## Protein content of proliferating human IMR90 lung fibroblasts (total lysate) [1-439 of 7465]

IMR90 is a normal human fibroblast line derived from embryonic lung and a classic model of replicative senescence: after a limited number of population doublings the cells stop dividing for good. These are early-passage, still-dividing cells. They were lysed by freeze-thawing in PBS and fully solubilised with SDS and nuclease as the total-protein reference for a solubility assay.

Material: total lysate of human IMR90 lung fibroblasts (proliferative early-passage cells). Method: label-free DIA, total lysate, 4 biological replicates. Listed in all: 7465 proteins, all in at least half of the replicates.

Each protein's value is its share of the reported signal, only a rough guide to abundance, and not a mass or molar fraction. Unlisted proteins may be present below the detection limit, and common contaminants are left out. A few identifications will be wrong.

NME1 Nucleoside diphosphate kinase A  0.55%
H2BC12L Histone H2B type F-S  0.41%
HNRNPA1 Heterogeneous nuclear ribonucleoprotein A1  0.35%
TUBB Tubulin beta chain  0.34%
H4C1 Histone H4  0.34%
ARPC1B Actin-related protein 2/3 complex subunit 1B  0.29%
RPS12 Small ribosomal subunit protein eS12  0.29%
VIM Vimentin  0.27%
PSMB6 Proteasome subunit beta type-6  0.27%
RPSA Small ribosomal subunit protein uS2  0.22%
CD63 CD63 antigen  0.21%
MYL6 Myosin light polypeptide 6  0.2%
GAPDH Glyceraldehyde-3-phosphate dehydrogenase  0.2%
RPLP1 Large ribosomal subunit protein P1  0.19%
TAGLN Transgelin  0.18%
TAGLN2 Transgelin-2  0.18%
PFN1 Profilin-1  0.18%
TPT1 Translationally-controlled tumor protein  0.18%
HSPA8 Heat shock cognate 71 kDa protein  0.18%
RPL13A Large ribosomal subunit protein uL13  0.17%
NUTF2 Nuclear transport factor 2  0.17%
RPS18 Small ribosomal subunit protein uS13  0.17%
YWHAB 14-3-3 protein beta/alpha  0.17%
HSPB1 Heat shock protein beta-1  0.17%
LGALS1 Galectin-1  0.17%
LMNA Prelamin-A/C  0.16%
LSM3 U6 snRNA-associated Sm-like protein LSm3  0.16%
HSPB6 Heat shock protein beta-6  0.16%
LGALS3 Galectin-3  0.16%
RPS19 Small ribosomal subunit protein eS19  0.15%
TSPAN3 Tetraspanin-3  0.15%
FHL2 Four and a half LIM domains protein 2  0.15%
RPS26 Small ribosomal subunit protein eS26  0.15%
PHB1 Prohibitin 1  0.15%
ARL6IP5 PRA1 family protein 3  0.14%
HSPA5 Endoplasmic reticulum chaperone BiP  0.14%
PRDX4 Peroxiredoxin-4  0.14%
DAD1 Dolichyl-diphosphooligosaccharide--protein glycosyltransferase subunit DAD1  0.14%
THY1 Thy-1 membrane glycoprotein  0.14%
ENO1 Alpha-enolase  0.14%
HSP90AA1 Heat shock protein HSP 90-alpha  0.13%
TUBB3 Tubulin beta-3 chain  0.13%
SSR4 Translocon-associated protein subunit delta  0.13%
PPP1CA Serine/threonine-protein phosphatase PP1-alpha catalytic subunit  0.13%
ARHGDIA Rho GDP-dissociation inhibitor 1  0.13%
GSN Gelsolin  0.13%
CKAP4 Cytoskeleton-associated protein 4  0.13%
RPS20 Small ribosomal subunit protein uS10  0.13%
TMEM167A Protein kish-A  0.12%
SH3BGRL3 SH3 domain-binding glutamic acid-rich-like protein 3  0.12%
TMED7 Transmembrane emp24 domain-containing protein 7  0.12%
RPS3 Small ribosomal subunit protein uS3  0.12%
HNRNPM Heterogeneous nuclear ribonucleoprotein M  0.12%
RPS9 Small ribosomal subunit protein uS4  0.12%
ATP5F1B ATP synthase F(1) complex subunit beta, mitochondrial  0.12%
S100A6 Protein S100-A6  0.12%
PSMB5 Proteasome subunit beta type-5  0.12%
SEC61B Protein transport protein Sec61 subunit beta  0.12%
RPL13 Large ribosomal subunit protein eL13  0.12%
EEF1G Elongation factor 1-gamma  0.12%
RPS14 Small ribosomal subunit protein uS11  0.12%
ALDOA Fructose-bisphosphate aldolase A  0.11%
TPM4 Tropomyosin alpha-4 chain  0.11%
ANXA6 Annexin A6  0.11%
SRSF3 Serine/arginine-rich splicing factor 3  0.11%
RPS13 Small ribosomal subunit protein uS15  0.11%
RPL23A Large ribosomal subunit protein uL23  0.11%
ATP5F1A ATP synthase F(1) complex subunit alpha, mitochondrial  0.11%
CD151 CD151 antigen  0.11%
MRPL57 Large ribosomal subunit protein mL63  0.11%
GANAB Neutral alpha-glucosidase AB  0.11%
RPL22L1 Ribosomal protein eL22-like  0.11%
RPS15A Small ribosomal subunit protein uS8  0.11%
RPL8 Large ribosomal subunit protein uL2  0.11%
TCP1 T-complex protein 1 subunit alpha  0.11%
RPLP2 Large ribosomal subunit protein P2  0.11%
TRA2B Transformer-2 protein homolog beta  0.1%
EIF4A1 Eukaryotic initiation factor 4A-I  0.1%
RPS16 Small ribosomal subunit protein uS9  0.1%
RPL37A Large ribosomal subunit protein eL43  0.1%
LDHB L-lactate dehydrogenase B chain  0.1%
H1-5 Histone H1.5  0.1%
TPM3 Tropomyosin alpha-3 chain  0.1%
MSN Moesin  0.1%
SNU13 NHP2-like protein 1  0.099%
RPS8 Small ribosomal subunit protein eS8  0.098%
EEF2 Elongation factor 2  0.098%
P4HB Protein disulfide-isomerase  0.098%
PHB2 Prohibitin-2  0.098%
CSTB Cystatin-B  0.098%
FN1 Fibronectin  0.098%
PKM Pyruvate kinase  0.097%
MARCKSL1 MARCKS-related protein  0.097%
CCT3 T-complex protein 1 subunit gamma  0.097%
RPS4X Small ribosomal subunit protein eS4, X isoform  0.097%
RAN GTP-binding nuclear protein Ran  0.096%
RPS27 Small ribosomal subunit protein eS27  0.096%
RAB11B Ras-related protein Rab-11B  0.095%
HNRNPF Heterogeneous nuclear ribonucleoprotein F  0.095%
S100A11 Protein S100-A11  0.095%
RPL21 Large ribosomal subunit protein eL21  0.095%
PSMA3 Proteasome subunit alpha type-3  0.095%
SERPINH1 Serpin H1  0.094%
RPL7 Large ribosomal subunit protein uL30  0.094%
ESD S-formylglutathione hydrolase  0.093%
U2AF1 Splicing factor U2AF 35 kDa subunit  0.092%
SNRPD2 Small nuclear ribonucleoprotein Sm D2  0.092%
PFKP ATP-dependent 6-phosphofructokinase, platelet type  0.092%
LASP1 LIM and SH3 domain protein 1  0.092%
TSPO Translocator protein  0.092%
RPL12 Large ribosomal subunit protein uL11  0.091%
PRDX3 Thioredoxin-dependent peroxide reductase, mitochondrial  0.091%
PDIA3 Protein disulfide-isomerase A3  0.091%
WDR1 WD repeat-containing protein 1  0.09%
SLC1A5 Neutral amino acid transporter B(0)  0.09%
FSCN1 Fascin  0.09%
SNRPD1 Small nuclear ribonucleoprotein Sm D1  0.089%
TXNDC17 Thioredoxin domain-containing protein 17  0.089%
SERINC1 Serine incorporator 1  0.089%
HSPE1 10 kDa heat shock protein, mitochondrial  0.089%
TXNDC5 Thioredoxin domain-containing protein 5  0.089%
CORO1C Coronin-1C  0.088%
PPP2R1A Serine/threonine-protein phosphatase 2A 65 kDa regulatory subunit A alpha isoform  0.088%
PSMA7 Proteasome subunit alpha type-7  0.088%
COPZ1 Coatomer subunit zeta-1  0.087%
RPL7A Large ribosomal subunit protein eL8  0.087%
FLNA Filamin-A  0.087%
ATP5MG ATP synthase F(0) complex subunit g, mitochondrial  0.087%
NPM1 Nucleophosmin  0.087%
RPL36AL Ribosomal protein eL42-like  0.087%
CAMK2D Calcium/calmodulin-dependent protein kinase type II subunit delta  0.086%
RPS25 Small ribosomal subunit protein eS25  0.086%
GPI Glucose-6-phosphate isomerase  0.086%
ACTN1 Alpha-actinin-1  0.085%
TOMM7 Mitochondrial import receptor subunit TOM7 homolog  0.085%
RPS6 Small ribosomal subunit protein eS6  0.084%
CSRP2 Cysteine and glycine-rich protein 2  0.084%
EIF5A Eukaryotic translation initiation factor 5A-1  0.084%
KPNB1 Importin subunit beta-1  0.083%
RPS3A Small ribosomal subunit protein eS1  0.083%
RAB7A Ras-related protein Rab-7a  0.083%
RPL36 Large ribosomal subunit protein eL36  0.083%
SHMT2 Serine hydroxymethyltransferase, mitochondrial  0.082%
CD44 CD44 antigen  0.082%
AHCY Adenosylhomocysteinase  0.082%
FASN Fatty acid synthase  0.082%
SRSF7 Serine/arginine-rich splicing factor 7  0.081%
CLIC4 Chloride intracellular channel protein 4  0.081%
SPARC SPARC  0.081%
RPL27 Large ribosomal subunit protein eL27  0.08%
CAPZA1 F-actin-capping protein subunit alpha-1  0.079%
SPCS3 Signal peptidase complex subunit 3  0.079%
FH Fumarate hydratase, mitochondrial  0.079%
FLNC Filamin-C  0.079%
TKT Transketolase  0.079%
RPL38 Large ribosomal subunit protein eL38  0.079%
RPL15 Large ribosomal subunit protein eL15  0.079%
RPN1 Dolichyl-diphosphooligosaccharide--protein glycosyltransferase subunit 1  0.078%
TPI1 Triosephosphate isomerase  0.078%
SDCBP Syntenin-1  0.078%
SEC22B Vesicle-trafficking protein SEC22b  0.077%
UBA1 Ubiquitin-like modifier-activating enzyme 1  0.077%
PPIB Peptidyl-prolyl cis-trans isomerase B  0.077%
EHD2 EH domain-containing protein 2  0.077%
RPS5 Small ribosomal subunit protein uS7  0.077%
PA2G4 Proliferation-associated protein 2G4  0.077%
EBP 3-beta-hydroxysteroid-Delta(8),Delta(7)-isomerase  0.077%
GLRX Glutaredoxin-1  0.076%
RAB14 Ras-related protein Rab-14  0.076%
CAPZB F-actin-capping protein subunit beta  0.076%
RPL6 Large ribosomal subunit protein eL6  0.076%
CYB5R3 NADH-cytochrome b5 reductase 3  0.076%
PGD 6-phosphogluconate dehydrogenase, decarboxylating  0.075%
ACTN4 Alpha-actinin-4  0.075%
BCAT1 Branched-chain-amino-acid aminotransferase, cytosolic  0.075%
PSMA2 Proteasome subunit alpha type-2  0.075%
PHF5A PHD finger-like domain-containing protein 5A  0.075%
PSMA5 Proteasome subunit alpha type-5  0.075%
ANXA1 Annexin A1  0.075%
ACAT2 Acetyl-CoA acetyltransferase, cytosolic  0.075%
SSR1 Translocon-associated protein subunit alpha  0.075%
RPL14 Large ribosomal subunit protein eL14  0.074%
LIMS1 LIM and senescent cell antigen-like-containing domain protein 1  0.074%
RPL24 Large ribosomal subunit protein eL24  0.074%
UQCRC2 Cytochrome b-c1 complex subunit 2, mitochondrial  0.074%
CCT8 T-complex protein 1 subunit theta  0.074%
PTGFRN Prostaglandin F2 receptor negative regulator  0.072%, seen in 3 of 4
CD59 CD59 glycoprotein  0.072%
RBBP4 Histone-binding protein RBBP4  0.072%
VDAC1 Non-selective voltage-gated ion channel VDAC1  0.071%
MDH2 Malate dehydrogenase, mitochondrial  0.071%
MIF Macrophage migration inhibitory factor  0.071%
FDPS Farnesyl pyrophosphate synthase  0.071%
CAPZA2 F-actin-capping protein subunit alpha-2  0.071%
RPLP0 Large ribosomal subunit protein uL10  0.071%
PCNA Proliferating cell nuclear antigen  0.07%
SYNGR2 Synaptogyrin-2  0.07%
RPS2 Small ribosomal subunit protein uS5  0.07%
RPL26L1 Ribosomal protein uL24-like  0.07%
MYH9 Myosin-9  0.07%
PAFAH1B2 Platelet-activating factor acetylhydrolase IB subunit alpha2  0.07%
PTP4A2 Protein tyrosine phosphatase type IVA 2  0.07%
ANXA2 Annexin A2  0.07%
LDHA L-lactate dehydrogenase A chain  0.07%
MYL9 Myosin regulatory light polypeptide 9  0.069%
RPL10A Large ribosomal subunit protein uL1  0.068%
PTTG1IP Pituitary tumor-transforming gene 1 protein-interacting protein  0.068%
CTBP1 C-terminal-binding protein 1  0.068%
CCT6A T-complex protein 1 subunit zeta  0.068%
RPL28 Large ribosomal subunit protein eL28  0.068%
TUBB6 Tubulin beta-6 chain  0.068%
PSMB4 Proteasome subunit beta type-4  0.068%
OTUB1 Ubiquitin thioesterase OTUB1  0.067%
EIF3F Eukaryotic translation initiation factor 3 subunit F  0.067%
HNRNPA2B1 Heterogeneous nuclear ribonucleoproteins A2/B1  0.067%
PLIN3 Perilipin-3  0.067%
ITGB1 Integrin beta-1  0.066%
RACK1 Small ribosomal subunit protein RACK1  0.066%
HSP90B1 Endoplasmin  0.066%
MAPK1 Mitogen-activated protein kinase 1  0.066%
CAP1 Adenylyl cyclase-associated protein 1  0.066%
RNH1 Ribonuclease inhibitor  0.066%
FHL3 Four and a half LIM domains protein 3  0.066%
ATP1B3 Sodium/potassium-transporting ATPase subunit beta-3  0.066%
RPL3 Large ribosomal subunit protein uL3  0.065%
LDHAL6B L-lactate dehydrogenase A-like 6B  0.065%
RPL18 Large ribosomal subunit protein eL18  0.065%
UBE2M NEDD8-conjugating enzyme Ubc12  0.065%
CLTC Clathrin heavy chain  0.065%
MT-ATP6 ATP synthase F(0) complex subunit a  0.065%
PPP1CC Serine/threonine-protein phosphatase PP1-gamma catalytic subunit  0.065%
NAP1L1 Nucleosome assembly protein 1-like 1  0.065%
CAV1 Caveolin-1  0.065%
G6PD Glucose-6-phosphate 1-dehydrogenase  0.065%
FKBP1A Peptidyl-prolyl cis-trans isomerase FKBP1A  0.064%
MTCH2 Mitochondrial carrier homolog 2  0.064%
TSN Translin  0.064%
CS Citrate synthase, mitochondrial  0.064%
CTHRC1 Collagen triple helix repeat-containing protein 1  0.064%
FKBP10 Peptidyl-prolyl cis-trans isomerase FKBP10  0.063%
DDOST Dolichyl-diphosphooligosaccharide--protein glycosyltransferase 48 kDa subunit  0.063%
RPS11 Small ribosomal subunit protein uS17  0.063%
MGST3 Glutathione S-transferase 3, mitochondrial  0.063%
ATP5MK ATP synthase F(0) complex subunit k, mitochondrial  0.063%
RALA Ras-related protein Ral-A  0.063%
UCHL1 Ubiquitin carboxyl-terminal hydrolase isozyme L1  0.063%
PSAT1 Phosphoserine aminotransferase  0.062%
HNRNPK Heterogeneous nuclear ribonucleoprotein K  0.062%
RPL23 Large ribosomal subunit protein uL14  0.062%
RPL34 Large ribosomal subunit protein eL34  0.062%
SLC35F6 Solute carrier family 35 member F6  0.062%
EMD Emerin  0.062%
RAB1B Ras-related protein Rab-1B  0.062%
PSMD4 26S proteasome non-ATPase regulatory subunit 4  0.062%
NPM3 Nucleoplasmin-3  0.062%
HNRNPA3 Heterogeneous nuclear ribonucleoprotein A3  0.062%
PPP1CB Serine/threonine-protein phosphatase PP1-beta catalytic subunit  0.061%
SSBP1 Single-stranded DNA-binding protein, mitochondrial  0.061%
RPL5 Large ribosomal subunit protein uL18  0.061%
DHCR7 7-dehydrocholesterol reductase  0.061%
DDX5 Probable ATP-dependent RNA helicase DDX5  0.061%
SRI Sorcin  0.061%
RBMX RNA-binding motif protein, X chromosome  0.061%
YWHAZ 14-3-3 protein zeta/delta  0.061%
STMN1 Stathmin  0.061%
NDUFAB1 Acyl carrier protein, mitochondrial  0.06%
ARPC3 Actin-related protein 2/3 complex subunit 3  0.06%
LSM6 U6 snRNA-associated Sm-like protein LSm6  0.06%
SQSTM1 Sequestosome-1  0.06%
CAVIN1 Caveolae-associated protein 1  0.06%
UBE2D3 Ubiquitin-conjugating enzyme E2 D3  0.059%
YWHAE 14-3-3 protein epsilon  0.059%
HSPD1 60 kDa heat shock protein, mitochondrial  0.059%
PSMA6 Proteasome subunit alpha type-6  0.059%
VDAC2 Non-selective voltage-gated ion channel VDAC2  0.059%
PCBP1 Poly(rC)-binding protein 1  0.059%
PSMD3 26S proteasome non-ATPase regulatory subunit 3  0.058%
SLC39A1 Zinc transporter ZIP1  0.058%
HSP90AB1 Heat shock protein HSP 90-beta  0.058%
EZR Ezrin  0.058%
GOT2 Aspartate aminotransferase, mitochondrial  0.058%
C1QBP Complement component 1 Q subcomponent-binding protein, mitochondrial  0.058%
PSMC2 26S proteasome regulatory subunit 7  0.058%
OAT Ornithine aminotransferase, mitochondrial  0.058%
THBS1 Thrombospondin-1  0.058%
CD47 Leukocyte surface antigen CD47  0.058%
TALDO1 Transaldolase  0.058%
FBL rRNA 2'-O-methyltransferase fibrillarin  0.058%
UBL5 Ubiquitin-like protein 5  0.058%
SLC25A3 Solute carrier family 25 member 3  0.058%
PTBP1 Polypyrimidine tract-binding protein 1  0.057%
PYGM Glycogen phosphorylase, muscle form  0.057%, seen in 3 of 4
EIF3E Eukaryotic translation initiation factor 3 subunit E  0.057%
PRDX6 Peroxiredoxin-6  0.057%
HPRT1 Hypoxanthine-guanine phosphoribosyltransferase  0.057%
DNAAF1 Dynein axonemal assembly factor 1  0.057%, seen in 3 of 4
RPL18A Large ribosomal subunit protein eL20  0.057%
NT5E 5'-nucleotidase  0.057%
ETFB Electron transfer flavoprotein subunit beta  0.057%
TLN1 Talin-1  0.057%
MYDGF Myeloid-derived growth factor  0.057%
ANP32B Acidic leucine-rich nuclear phosphoprotein 32 family member B  0.056%
MPC1 Mitochondrial pyruvate carrier 1  0.056%
TMED9 Transmembrane emp24 domain-containing protein 9  0.056%
COL1A1 Collagen alpha-1(I) chain  0.056%
NONO Non-POU domain-containing octamer-binding protein  0.056%
BLVRB Flavin reductase (NADPH)  0.056%
VCP Transitional endoplasmic reticulum ATPase  0.056%
VCL Vinculin  0.056%
DDX17 Probable ATP-dependent RNA helicase DDX17  0.055%
ATP5ME ATP synthase F(0) complex subunit e, mitochondrial  0.055%
TMED5 Transmembrane emp24 domain-containing protein 5  0.055%
GPX8 Probable glutathione peroxidase 8  0.055%
FABP5 Fatty acid-binding protein 5  0.055%
P4HA2 Prolyl 4-hydroxylase subunit alpha-2  0.055%
CTTN Src substrate cortactin  0.055%
RPS21 Small ribosomal subunit protein eS21  0.055%
RPS7 Small ribosomal subunit protein eS7  0.055%
PSMC4 26S proteasome regulatory subunit 6B  0.055%
STOM Stomatin  0.054%
XRCC5 X-ray repair cross-complementing protein 5  0.054%
EIF6 Eukaryotic translation initiation factor 6  0.054%
PSMC6 26S proteasome regulatory subunit 10B  0.054%
ARL2 ADP-ribosylation factor-like protein 2  0.054%
ARL8B ADP-ribosylation factor-like protein 8B  0.054%
MT-CO2 Cytochrome c oxidase subunit 2  0.054%
DYNLL1 Dynein light chain 1, cytoplasmic  0.054%
EIF2S1 Eukaryotic translation initiation factor 2 subunit 1  0.053%
RAB3B Ras-related protein Rab-3B  0.053%
AP2A1 AP-2 complex subunit alpha-1  0.053%
AP2M1 AP-2 complex subunit mu  0.053%
MVP Major vault protein  0.053%
ARF4 ADP-ribosylation factor 4  0.053%
DARS1 Aspartate--tRNA ligase, cytoplasmic  0.053%
CALU Calumenin  0.053%
SERINC5 Serine incorporator 5  0.053%
GSTO1 Glutathione S-transferase omega-1  0.053%
EEF1B2 Elongation factor 1-beta  0.053%
MDH1 Malate dehydrogenase, cytoplasmic  0.053%
PLEC Plectin  0.053%
COTL1 Coactosin-like protein  0.053%
LAMP1 Lysosome-associated membrane glycoprotein 1  0.053%
PEBP1 Phosphatidylethanolamine-binding protein 1  0.053%
HSPA9 Stress-70 protein, mitochondrial  0.052%
NDUFS8 NADH dehydrogenase [ubiquinone] iron-sulfur protein 8, mitochondrial  0.052%
PDIA6 Protein disulfide-isomerase A6  0.052%
CLIC1 Chloride intracellular channel protein 1  0.052%
CCT5 T-complex protein 1 subunit epsilon  0.052%
TPM2 Tropomyosin beta chain  0.052%
NPC2 NPC intracellular cholesterol transporter 2  0.052%
SNRPC U1 small nuclear ribonucleoprotein C  0.052%
EEF1D Elongation factor 1-delta  0.052%
ACP1 Low molecular weight phosphotyrosine protein phosphatase  0.052%
RPS15 Small ribosomal subunit protein uS19  0.052%
RAB5C Ras-related protein Rab-5C  0.052%
CCT2 T-complex protein 1 subunit beta  0.052%
TWSG1 Twisted gastrulation protein homolog 1  0.052%
CORO1B Coronin-1B  0.051%
CRIM1 Cysteine-rich motor neuron 1 protein  0.051%
CCN2 CCN family member 2  0.051%
CNN1 Calponin-1  0.051%
NARS1 Asparagine--tRNA ligase, cytoplasmic  0.051%
LMNB1 Lamin-B1  0.051%
PSME3 Proteasome activator complex subunit 3  0.051%
ANXA11 Annexin A11  0.051%
COL6A1 Collagen alpha-1(VI) chain  0.051%
SRSF1 Serine/arginine-rich splicing factor 1  0.05%
MYO1C Unconventional myosin-Ic  0.05%
TFRC Transferrin receptor protein 1  0.05%
ACTR2 Actin-related protein 2  0.05%
PLS3 Plastin-3  0.05%
ETHE1 Persulfide dioxygenase ETHE1, mitochondrial  0.05%
PSMB3 Proteasome subunit beta type-3  0.05%
WDR77 Methylosome protein WDR77  0.05%
REEP5 Receptor expression-enhancing protein 5  0.05%
EIF3I Eukaryotic translation initiation factor 3 subunit I  0.05%
CHMP3 Charged multivesicular body protein 3  0.05%
CMTM6 CKLF-like MARVEL transmembrane domain-containing protein 6  0.05%
PSMD11 26S proteasome non-ATPase regulatory subunit 11  0.05%
DHX9 ATP-dependent RNA helicase A  0.05%
TOMM20 Mitochondrial import receptor subunit TOM20 homolog  0.049%
RAB8A Ras-related protein Rab-8A  0.049%
DPAGT1 UDP-N-acetylglucosamine--dolichyl-phosphate N-acetylglucosaminephosphotransferase  0.049%
SUPT4H1 Transcription elongation factor SPT4  0.049%
TOMM5 Mitochondrial import receptor subunit TOM5 homolog  0.049%
CFL1 Cofilin-1  0.049%
RPS23 Small ribosomal subunit protein uS12  0.049%
LMNB2 Lamin-B2  0.049%
SRM Spermidine synthase  0.049%
SURF4 Surfeit locus protein 4  0.049%
RDH11 Retinol dehydrogenase 11  0.049%
GNG12 Guanine nucleotide-binding protein G(I)/G(S)/G(O) subunit gamma-12  0.049%
NUDT21 Cleavage and polyadenylation specificity factor subunit 5  0.049%
MANF Mesencephalic astrocyte-derived neurotrophic factor  0.049%
SEPTIN2 Septin-2  0.049%
NAGK N-acetyl-D-glucosamine kinase  0.048%
CCT4 T-complex protein 1 subunit delta  0.048%
POLR2E DNA-directed RNA polymerases I, II, and III subunit RPABC1  0.048%
RPL10 Ribosomal protein L10  0.048%
SNRPA1 U2 small nuclear ribonucleoprotein A'  0.048%
YWHAG 14-3-3 protein gamma  0.048%
PLPP3 Phospholipid phosphatase 3  0.048%
COL13A1 Collagen alpha-1(XIII) chain  0.048%
RPL31 Large ribosomal subunit protein eL31  0.048%
GOLT1B Vesicle transport protein GOT1B  0.048%
SRP9 Signal recognition particle 9 kDa protein  0.048%
RPL26 Large ribosomal subunit protein uL24  0.048%
COL6A3 Collagen alpha-3(VI) chain  0.048%
ATP2A2 Sarcoplasmic/endoplasmic reticulum calcium ATPase 2  0.048%
RPS28 Small ribosomal subunit protein eS28  0.047%
RPL19 Large ribosomal subunit protein eL19  0.047%
FAU Ubiquitin-like FUBI-ribosomal protein eS30 fusion protein  0.047%
PAFAH1B3 Platelet-activating factor acetylhydrolase IB subunit alpha1  0.047%
ANP32A Acidic leucine-rich nuclear phosphoprotein 32 family member A  0.047%
ACTG1 Actin, cytoplasmic 2  0.047%
HNRNPH3 Heterogeneous nuclear ribonucleoprotein H3  0.047%
RPL4 Large ribosomal subunit protein uL4  0.047%
FTH1 Ferritin heavy chain  0.047%
SLC3A2 Amino acid transporter heavy chain SLC3A2  0.047%
RUVBL2 RuvB-like 2  0.047%
SERPINE1 Plasminogen activator inhibitor 1  0.047%
KHDRBS1 KH domain-containing, RNA-binding, signal transduction-associated protein 1  0.047%
CD9 CD9 antigen  0.047%
GNAI2 Guanine nucleotide-binding protein G(i) subunit alpha-2  0.047%
UBE2L3 Ubiquitin-conjugating enzyme E2 L3  0.047%
POLR2L DNA-directed RNA polymerases I, II, and III subunit RPABC5  0.047%
SRP14 Signal recognition particle 14 kDa protein  0.047%
RPL35A Large ribosomal subunit protein eL33  0.047%
SOD2 Superoxide dismutase [Mn], mitochondrial  0.046%
OSTC Oligosaccharyltransferase complex subunit OSTC  0.046%
PCBP2 Poly(rC)-binding protein 2  0.046%
BZW1 eIF5-mimic protein 2  0.046%
FUBP3 Far upstream element-binding protein 3  0.046%
MTHFD1 C-1-tetrahydrofolate synthase, cytoplasmic  0.046%
APRT Adenine phosphoribosyltransferase  0.046%
P3H1 Prolyl 3-hydroxylase 1  0.046%
RPL30 Large ribosomal subunit protein eL30  0.046%
CD68 Macrosialin  0.046%
GAR1 H/ACA ribonucleoprotein complex subunit 1  0.046%

Values are each protein's share of the total measured signal, not absolute amounts. The most abundant proteins are typical of cultured fibroblasts: cytoskeletal and actin-binding proteins (vimentin, tubulin, transgelin, profilin, gelsolin), ribosomal proteins, glycolytic enzymes and chaperones such as HSPA8, HSP90AA1, HSPB1 and BiP. The fibroblast surface marker THY1 also ranks high. Actin itself is not among the top rows, probably because its peptides are shared between near-identical isoforms. The four replicates are parallel cultures of a single cell line, not independent donors.